Mus musculus Heatr3 – HEAT repeat-containing protein 3

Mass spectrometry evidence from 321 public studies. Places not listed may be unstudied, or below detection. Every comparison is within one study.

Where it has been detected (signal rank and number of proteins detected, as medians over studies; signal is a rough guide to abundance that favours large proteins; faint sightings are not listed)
* E0771 cells — #470 of 6000 (1 study)
* ML-1 cells — #550 of 7000 (1 study)
* Hepa 1-6 cells — #920 of 7800 (1 study)
* microglia — #840 of 6000 (3 studies, 340 to 4000)
* MH22a cells — #910 of 6300 (1 study)
* NSC-34 cells — #980 of 6300 (1 study)
* CLU177 cells — #830 of 4100 (1 study)
* pluripotent stem cells — #1100 of 7000 (1 study)
* MutuDC cells — #1100 of 6400 (1 study)
* muscle stem cells — #1200 of 6900 (1 study)
* Ba/F3 cells — #1000 of 4900 (3 studies, 1000 to 1200)
* lymph node T cells — #1200 of 7000 (1 study)
* blood progenitor cells — #1300 of 8300 (1 study)
* lung adenocarcinoma cells — #1100 of 5500 (1 study)
* Pfa1 cells — #950 of 4100 (1 study)
* B16-F10 cells — #1300 of 7400 (1 study)
* N9 microglia — #1200 of 6300 (1 study)
* immortalized macrophages — #1100 of 4900 (1 study)
* LLC cells — #1200 of 5500 (1 study)
* CGR8 cells — #1400 of 6000 (1 study)
* MPC3 cells — #900 of 2500 (1 study)
* LM3 cells — #1400 of 5800 (1 study)
* GT1-7 cells — #1100 of 3700 (1 study)
* cytotoxic T cells — #1500 of 6600 (5 studies, 1100 to 2000)
* Pfa1 embryonic fibroblasts — #820 of 1900 (1 study)
* embryonic stem cells — #1300 of 5000 (25 studies, middle half 1200 to 1600)
* activated B cells — #1700 of 7800 (2 studies, 1200 to 2200)
* gastruloids — #1400 of 5000 (1 study)
* BMA3.1A7 cells — #1500 of 5500 (1 study)
* preCFU-E bone marrow progenitors — #1300 of 4400 (1 study)
* NIH-3T3 cells — #1400 of 4900 (5 studies, 1200 to 2900)
* IMG microglial cells — #1800 of 7700 (2 studies, 1600 to 1900)
* B16 cells — #1500 of 5600 (1 study)
* embryonic fibroblasts — #1600 of 6400 (21 studies, middle half 1300 to 2200)
* somites — #1800 of 7500 (1 study)
* anterior presomitic mesoderm — #1800 of 7500 (1 study)
* spermatocytes — #1800 of 7000 (1 study)
* BV-2 cells — #1700 of 6100 (4 studies, 1000 to 2400)
* embryo — #1600 of 5700 (1 study)
* head — #1700 of 5800 (1 study)
* T-cell blasts — #1400 of 4100 (1 study)
* muscle satellite cells — #1200 of 2700 (1 study)
* primary myoblasts — #1800 of 6000 (1 study)
* immortalized bone marrow-derived macrophages — #1700 of 5100 (3 studies, 1600 to 3200)
* neural stem cells — #1800 of 6000 (2 studies, 1700 to 1900)
* Th2 cells — #2000 of 7200 (2 studies, 1200 to 2900)
* spinal cord neural stem cells — #1800 of 5400 (1 study)
* CD8+ T cells — #2000 of 6700 (12 studies, middle half 1600 to 2800)
* tenocytes — #1900 of 6200 (1 study)
* posterior presomitic mesoderm — #2100 of 7400 (1 study)
* Th17 cells — #1900 of 6000 (1 study)
* CT26 cells — #1100 of 2100 (1 study)
* NCU10K cells — #1500 of 3600 (1 study)
* spinal cord stem cell cultures — #1800 of 4900 (1 study)
* fibroblasts — #2000 of 6400 (2 studies, 1000 to 3100)
* activated splenocytes — #1800 of 5000 (1 study)
* blood plasma — #1300 of 2400 (1 study)
* MEF cells — #1800 of 5100 (1 study)
* fetal liver HSPCs — #1600 of 3800 (1 study)
* C2C12 cells — #2000 of 6100 (2 studies, 1400 to 2700)
* Neuro-2a cells — #2200 of 6900 (3 studies, 890 to 3100)
* blastocyst — #1800 of 4400 (3 studies, 1600 to 2000)
* pancreatic cancer cells — #2300 of 7100 (1 study)
* bEnd.3 cells — #2000 of 5300 (2 studies, 1700 to 2300)
* activated CD4+ T cells — #1900 of 4600 (2 studies, 1500 to 2200)
* spermatogonia — #2100 of 5900 (2 studies, 1800 to 2400)
* preMegE bone marrow progenitors — #1800 of 4200 (1 study)
* Hoxb8 progenitor cells — #2000 of 4800 (1 study)
* granulosa cells — #1600 of 3200 (1 study)
* retinal progenitor cells — #2000 of 4700 (1 study)
* reticulocytes — #1300 of 2000 (1 study)
* mIMCD-3 cells — #2100 of 5100 (2 studies, 2000 to 2200)
* neocortex — #2100 of 5100 (1 study)
* colon epithelial cells — #2400 of 6200 (2 studies, 1300 to 3400)
* KPK cells — #1800 of 3700 (1 study)
* small cell lung cancer cells — #2300 of 5700 (1 study)
* RAW264.7 cells — #2200 of 5300 (3 studies, 1700 to 2500)
* cortical astrocytes — #2500 of 6500 (1 study)
* embryonic cerebral cortex — #2400 of 6200 (2 studies, 1900 to 3000)
* bone marrow inflammatory monocytes — #2600 of 6700 (1 study)
* induced regulatory T cells — #2000 of 3800 (1 study)
* CD4+ T cells — #2800 of 7100 (7 studies, 1100 to 4600)
* AML cells — #2500 of 5600 (1 study)
* nucleus pulposus — #2200 of 4300 (1 study)
* mini-oocytes — #2600 of 6000 (1 study)
* T cells — #2800 of 6800 (2 studies, 1900 to 3600)
* AML12 cells — #2200 of 4100 (3 studies, 1600 to 2300)
* thymus — #3000 of 7900 (2 studies, 2200 to 3800)
* iKras PDAC cells — #2500 of 5100 (1 study)
* naive CD4+ T cells — #2400 of 4500 (1 study)
* B cells — #3000 of 7000 (2 studies, 1600 to 4300)
* J774A.1 cells — #2700 of 5900 (1 study)
* embryo head — #3100 of 7400 (1 study)
* bone marrow — #3100 of 7600 (2 studies, 2700 to 3600)
* pancreatic epithelial cells — #2700 of 5400 (1 study)
* spleen — #3200 of 7500 (9 studies, middle half 2500 to 3500)
* colon — #3500 of 8800 (3 studies, 2700 to 4500)
* kidney medullary cells — #2400 of 4200 (1 study)
* mast cells — #3000 of 6600 (1 study)
* 3T3-L1 adipocytes — #2000 of 3000 (1 study)
* testis — #3200 of 7200 (5 studies, 1800 to 5100)
* pancreas — #3200 of 7400 (2 studies, 3000 to 3400)
* femur — #3000 of 6200 (1 study)
* C2C12 myotubes — #2300 of 3800 (3 studies, 1400 to 2500)
* lineage-negative bone marrow cells — #2400 of 4000 (1 study)
* KP-1 cells — #2300 of 3600 (1 study)
* retina — #3000 of 5800 (5 studies, 1800 to 4500)
* forearm bone — #3200 of 6400 (1 study)
* bone marrow-derived macrophages — #3200 of 6300 (5 studies, 2000 to 4000)
* hematopoietic progenitor cells — #3200 of 6600 (1 study)
* podocytes — #3500 of 7400 (1 study)
* pancreatic cancer organoids — #2900 of 5100 (1 study)
* brown adipose tissue — #3400 of 7000 (2 studies, 2900 to 3900)
* paw skin — #3400 of 6900 (2 studies, 3300 to 3500)
* gonadal white adipocytes — #3600 of 7600 (1 study)
* pelvis — #3300 of 6100 (1 study)
* heart — #3400 of 6200 (4 studies, 2800 to 5000)
* cardiac outflow tract — #3400 of 6200 (1 study)
* round spermatids — #3400 of 6100 (2 studies, 2500 to 4300)
* visceral adipose tissue — #4100 of 8700 (1 study)
* hepatoma cells — #4100 of 8600 (1 study)
* kidney — #3700 of 7100 (6 studies, 2200 to 5000)
* soleus muscle — #3100 of 5000 (3 studies, 2800 to 3400)
* skin fibroblasts — #3200 of 5400 (1 study)
* naive CD8+ T cells — #2900 of 4300 (1 study)
* liver — #3500 of 5900 (40 studies, middle half 3100 to 3900)
* primary hepatocytes — #3200 of 4900 (2 studies, 3100 to 3300)
* skeletal muscle — #4000 of 7500 (2 studies, 3800 to 4100)
* spinal cord macrophages — #4200 of 8400 (1 study)
* subcutaneous adipose tissue — #4300 of 8700 (1 study)
* cancer-associated fibroblasts — #3400 of 5500 (1 study)
* hepatocytes — #3900 of 7100 (2 studies, 3800 to 4000)
* calvarial osteoblasts — #3200 of 4800 (1 study)
* ovary — #3900 of 6900 (2 studies, 3700 to 4100)
* lung — #3900 of 7000 (7 studies, 2500 to 5100)
* peritoneal macrophages — #3900 of 6800 (1 study)
* preosteoclasts — #3500 of 5600 (1 study)
* distal colon — #3700 of 6000 (1 study)
* cortical neurons — #3800 of 6200 (4 studies, 2900 to 4500)
* liver sinusoidal endothelial cells — #3900 of 6500 (1 study)
* lung tumor — #3600 of 5500 (1 study)
* pancreatic islets — #4500 of 8500 (2 studies, 3700 to 5300)
* proximal colon — #3800 of 5900 (1 study)
* striatum — #4100 of 7000 (2 studies, 3600 to 4700)
* midbrain — #3500 of 5100 (1 study)
* hippocampal neurons — #4300 of 7300 (2 studies, 3900 to 4600)
* γδT17 cells — #3900 of 6100 (1 study)
* epididymal white adipose tissue — #4100 of 6700 (2 studies, 4000 to 4300)
* kidney tubules — #4000 of 6100 (2 studies, 3400 to 4500)
* ileum — #4000 of 6100 (1 study)
* thoracic aorta — #4600 of 7900 (1 study)
* cerebellum — #4400 of 7000 (2 studies, 4100 to 4700)
* dorsal root ganglion — #5100 of 8800 (2 studies, 4900 to 5200)
* brain — #4500 of 7000 (6 studies, 3100 to 6200)
* splenic red pulp macrophages — #4300 of 6400 (1 study)
* gonadal adipose tissue — #4300 of 6400 (1 study)
* primary neurons — #5200 of 9200 (1 study)
* large intestine — #4700 of 7300 (1 study)
* glomerulus — #4900 of 7400 (2 studies, 4000 to 5700)
* stomach — #5000 of 7700 (3 studies, 4400 to 5100)
* kidney glomerulus — #5400 of 8800 (1 study)
* lung fibroblasts — #4900 of 7100 (1 study)
* forebrain — #5200 of 7600 (1 study)
* glomeruli — #5900 of 9700 (1 study)
* MIN6 cells — #5500 of 8300 (1 study)

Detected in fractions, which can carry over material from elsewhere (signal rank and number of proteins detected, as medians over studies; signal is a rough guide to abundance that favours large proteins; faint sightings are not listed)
* embryonic stem cells, chromatin — #570 of 3500 (3 studies, 430 to 1100)
* mesothelial cells, cytosol — #800 of 4200 (1 study)
* C2C12 cells, cytoplasm — #1100 of 6900 (1 study)
* epiblast stem cells, chromatin — #910 of 4000 (1 study)
* early differentiated embryonic stem cells, chromatin — #1000 of 4200 (1 study)
* E0771 LM2 cells, plasma membrane — #930 of 3300 (1 study)
* embryonic stem cells, nucleus — #1200 of 4200 (1 study)
* bone marrow, cytoplasm — #1700 of 7300 (1 study)

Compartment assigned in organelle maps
* cytoplasm — liver

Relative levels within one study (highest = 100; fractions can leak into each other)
* blastocyst 100, morula 64, 8-cell embryo 43, 4-cell embryo 17, down to MII oocytes 12
* BV-2 cells 100, microglia 10, cultured microglia 8
* liver 100, kidney 66, brain 45
* bone marrow 100, spleen 92, liver 70, stomach 48, down to large intestine 44
* paw skin 100, dorsal root ganglion 57, dorsal spinal cord 21
* fractions of neural stem cells: cytosol 100, whole 46, nucleus 5
* fractions of 4T1 cells: large extracellular vesicles 100, blebbisomes 75, small extracellular vesicles 70, 2800 g pellet 39, down to motile vesicles 27

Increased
* Lactobacillus reuteri lysate vs untreated, day 8 of differentiation, in 3T3-L1 adipocytes differentiated in culture: 1.6-fold (n=4)
* 8-cell embryo vs 4-cell embryo, in mouse oocytes and preimplantation embryos: 2.5-fold (n=3)
* LPS + IL-4 stimulation vs naive, in primary B cells from mouse lymph nodes, activated in culture: 12-fold (n=3)
* activated vs naive, in primary B cells from mouse lymph nodes: 10-fold (n=3)
* LPS and IL-4 (24 h) vs naive, in CD19+ B cells sorted from lymph nodes of adult C57BL/6 mice: 7.1-fold (n=3)
* TLR9 ligand added vs none, in wild-type B cells stimulated with anti-IgM and anti-CD40, in splenic CD23+ B cells from mice, purified and stimulated in vitro: 1.4-fold (n=4)
* anti-CD40 (40 h) vs naive, in B cells purified from lymph nodes of adult C57BL/6 mice: 3.1-fold (n=3)
* anti-CD40 + IL-4 (40 h) vs naive, in B cells purified from lymph nodes of adult C57BL/6 mice: 6.8-fold (n=3)
* anti-IgM (40 h) vs naive, in B cells purified from lymph nodes of adult C57BL/6 mice: 6.7-fold (n=3)
* anti-IgM + anti-CD40 (40 h) vs naive, in B cells purified from lymph nodes of adult C57BL/6 mice: 8.8-fold (n=3); this study has 2 more such comparisons
* blastocyst vs full-grown oocyte, in blastocysts from C57BL/6J female x PWK/PhJ male mice, cultured in vitro from 8-cell embryos vs full-grown oocytes of C57BL/6J female mice: 8.2-fold (n=2)
* leukemia with heterozygous mutant IL7R vs control pro/pre-B cells, in sorted CD45-intermediate B220-intermediate IgM-negative pro- and pre-B cell precursors from bone marrow of mice: 1.7-fold (n=3)
* Igf2 GGCT motif deletion vs wild type, in C2C12 mouse myoblast cell lysates: 1.7-fold
* CD3/CD28 activation for 48 h vs non-stimulated, empty vector, in primary CD4+ T cells from mice transduced with an empty vector: 1.7-fold (n=4)
* CD3/CD28 stimulation for 48 h vs not stimulated, Foxk1 knockout, in CD8+ T cells from wild-type mice: 3.5-fold (n=4)
* day 3 vs day 0 of reprogramming, wild-type, in mouse embryonic fibroblasts and early iPSC colonies during reprogramming with Yamanaka factors: 2-fold (n=3)
* day 3 vs day 0 of reprogramming, CYLD-deficient, in mouse embryonic fibroblasts and early iPSC colonies during reprogramming with Yamanaka factors: 1.9-fold (n=3)
* 48 h of epiblast-like cell induction vs untreated, in mouse embryonic stem cells (E14TG2a) differentiated towards epiblast-like cells: 1.5-fold (n=4)
* 72 h of epiblast-like cell induction vs untreated, in mouse embryonic stem cells (E14TG2a) differentiated towards epiblast-like cells: 1.9-fold (n=4)
* 2iL to serum/LIF for 1 day vs 2iL, in mouse E14Tg2a embryonic stem cells: 1.7-fold (n=3)
* 2iL to serum/LIF for 3 days vs 2iL, in mouse E14Tg2a embryonic stem cells: 1.5-fold (n=3)
* 2iL to serum/LIF for 7 days vs 2iL, in mouse E14Tg2a embryonic stem cells: 1.8-fold (n=3)
* LPS (24 h) vs untreated, in MARCKS knockout cells, in immortalized mouse macrophages with CRISPR MARCKS knockout: 1.6-fold (n=3)
* APP NL-G-F knock-in vs wild type, 12 months old, in CD11b-positive microglia isolated from cerebrum of mice: 32-fold (n=3)
* 24 h activation with anti-CD3/CD28 vs resting, young mice, in naive CD4+ T cells purified from spleens of mice: 11-fold (n=3)
* Maea conditional knockout (Vav1-Cre) vs wild type, in sorted blood reticulocytes of mice: 1.4-fold (n=2)
* round spermatids vs late diplotene spermatocytes, in sorted male germ cells from mouse testis: 3-fold (n=3)
* p300/CBP double knockout (day 5) vs wild type, in tibialis anterior skeletal muscle of adult mice: 1.4-fold (n=3)
* Mov10l1 conditional knockout vs littermate control, in testes of adult mice: 2-fold (n=5)
* IL-1β and IL-23 (psoriatic) vs IL-7 alone (homeostatic), in in vitro-expanded IL-17-producing γδ T cells from mouse lymph nodes: 1.5-fold (n=12)

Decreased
* trametinib plus nintedanib (3 days) vs untreated, in secreted proteins in concentrated culture supernatant of mouse 9091 pancreatic cancer cells: 1.8-fold (n=3)
* Myc knockout vs control, in splenic follicular B cells from mice, sorted and activated in culture with anti-IgM and IL-4 for 24 h: 1.8-fold (n=3)
* rapamycin vs no rapamycin, both with anti-IgM + anti-CD40 + IL-4, in primary B cells from mouse lymph nodes, activated in culture: 2-fold (n=3)
* MYCi361 vs untreated, both activated, in primary B cells from mouse lymph nodes: 1.6-fold (n=3)
* quizartinib (24 h) vs untreated, in mouse Ba/F3 cells expressing FLT3-ITD with the insertion in the juxtamembrane domain: 1.5-fold (n=4)
* midostaurin (100 nM, 24 h) vs untreated, in subcellular fractions of mouse Ba/F3 cells expressing FLT3-ITD in the juxtamembrane domain: 1.6-fold (n=3)
* mTOR inhibitor (5 days) vs normal E4.5, in single pre-implantation mouse embryos: 1.6-fold (n=4)
* PD184352 (2 uM) vs no inhibitor, both GP33-stimulated for 24 h, in CD8 T cells sorted from lymph nodes of P14 TCR-transgenic mice after in vitro peptide stimulation: 1.6-fold (n=3)
* CYLD-deficient vs wild-type, day 3 of reprogramming, in mouse embryonic fibroblasts and early iPSC colonies during reprogramming with Yamanaka factors: 1.7-fold (n=3)
* 120 h vs 0 h, in mouse embryonic stem cell-derived gastruloids: 1.5-fold (n=3)
* 6-AN/Cys@ZIF-8 (24 h) vs untreated, in mouse Hepa1-6 hepatoma cells: 2.4-fold (n=4)
* CMTR1 conditional knockout (Emx1-Cre) vs wild type, in hippocampus of 10-week-old male mice: 1.6-fold (n=4)
* day 4 neutrophils vs day 0 progenitors, control cells, in neutrophils differentiated from mouse Hoxb8 cells for 4 days vs mouse Hoxb8 cell-derived progenitors, before differentiation: 7.5-fold (n=3)
* differentiated enterocyte-like state (Wnt inhibition with IWP-2) vs crypt-like state (Wnt stimulation with CHIR99021), in mini-gut organoids grown from mouse Lgr5+ intestinal stem cells in Matrigel: 2.8-fold (n=3)
* differentiated (Wnt inhibition, IWP-2) vs crypt-like (Wnt stimulation, CHIR99021), in mini-gut organoids grown in Matrigel from mouse Lgr5+ intestinal stem cells: 2.5-fold (n=3)
* 4 weeks vs 1 week of age, in kidney of C57BL/6J mice: 1.5-fold (n=10)
* postnatal day 15 vs day 10, in oocytes isolated from mouse ovaries: 3.8-fold (n=6)
* zygotene vs leptotene spermatocytes, in sorted male germ cells from mouse testis: 2-fold (n=3)
* 4 weeks vs 1 week of age, in spleen of C57BL/6J mice: 1.9-fold (n=10)
* 8 weeks vs 4 weeks of age, in spleen of C57BL/6J mice: 1.7-fold (n=10)

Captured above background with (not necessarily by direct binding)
* 10 µM sterculic acid vs vehicle, no LPS, in streptavidin pull-downs of biotin-tetrazine clicked proteins from mouse DC2.4 dendritic cells: 2-fold (n=3)
* 10 µM sterculic acid vs vehicle, both after 100 ng/mL LPS for 24 h, in streptavidin pull-downs of biotin-tetrazine clicked proteins from mouse DC2.4 dendritic cells: 2.4-fold (n=3)
* TET1 pull-down from wild-type cells vs Tet1 knockout cells, in anti-TET1 ChIP-MS pull-downs from mouse embryonic stem cells grown in serum plus LIF: 3.6-fold (n=3)

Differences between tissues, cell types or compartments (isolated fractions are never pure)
* MoVes vs small EVs, in extracellular vesicles from mouse 4T1 breast cancer cells: 2.2-fold lower (n=3)
* MoVes vs large EVs, in extracellular vesicles from mouse 4T1 breast cancer cells: 4-fold lower (n=3)
* nuclear extract vs cytosolic fraction, in fractions of E14 mouse embryonic stem cells: 6.3-fold lower (n=2)
* RFP-positive vs reporter-negative cells, in FACS-sorted cells from mouse embryonic stem cell-derived gastruloids: 1.6-fold lower (n=3)
* kidney vs brain, in Mus musculus: 1.5-fold higher (n=2)
* kidney vs liver, ZT7, in Mus musculus nuclear extract: 3.1-fold lower (n=3)
* liver vs brain, in Mus musculus: 1.7-fold higher (n=2)
* liver vs brain, in Mus musculus: 2.2-fold higher (n=2)
* nucleus vs whole cell input, in mouse neural stem cells: 8.8-fold lower (n=4)
* nucleus vs cytosol, in mouse neural stem cells: 19-fold lower (n=4)
* preCFU-E vs preMegE, both wild type, in Mus musculus: 1.7-fold higher (n=3)
* TIS vs parental cell lysate, in Mus musculus T-cell blasts: 6.5-fold lower (n=3)
* exosomes vs parental cell lysate, in Mus musculus T-cell blasts: 4.8-fold lower (n=3)

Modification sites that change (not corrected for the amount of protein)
* S144 phosphorylation (Q8BQM4): ruxolitinib and EPO vs EPO alone, wild-type JAK2, in mouse Ba/F3 pro-B cells expressing JAK2: quantified only in WT RUX+EPO (n=4)
* S649 phosphorylation (Q8BQM4): HBSS starvation (1 h) vs fed DMEM, in ULK1-re-expressing cells, in ULK1/ULK2 double knockout mouse embryonic fibroblasts: 1.7-fold higher (n=5)
* S649 phosphorylation (Q8BQM4): 4OHT induction of cRAF-ErT2 (2 h) vs non-induced, both with DMSO, in Erk1-knockout, Erk2-null mouse embryonic stem cells expressing analogue-sensitive Erk2 Q103A and inducible cRAF-ErT2: 1.3-fold lower (n=3)
* T31 phosphorylation (Q8BQM4): antimycin A vs untreated, both insulin-stimulated, in mouse 3T3-L1 adipocytes differentiated in culture: 3.3-fold lower (n=4)
* T31 phosphorylation (Q8BQM4): 32 °C vs 37 °C, both in 350 mOsm/l medium, in quiescent primary lung fibroblasts from mice, grown to confluence in culture: 1.5-fold higher (n=2)